== Chaetomium thermophilum CTHT_0001560, Putative ubiquitin fusion degradation protein ==

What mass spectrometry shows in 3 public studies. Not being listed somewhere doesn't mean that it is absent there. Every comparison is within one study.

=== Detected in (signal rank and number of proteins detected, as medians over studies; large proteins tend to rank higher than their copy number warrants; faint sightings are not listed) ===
mycelium	#680 of 3700 (1 study)
cultured cells	#1000 of 5000 (1 study)

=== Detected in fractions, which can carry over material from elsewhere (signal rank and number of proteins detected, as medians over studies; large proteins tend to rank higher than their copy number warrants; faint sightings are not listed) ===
cultured cells, high-molecular-weight SEC fractions	#350 of 3000 (1 study)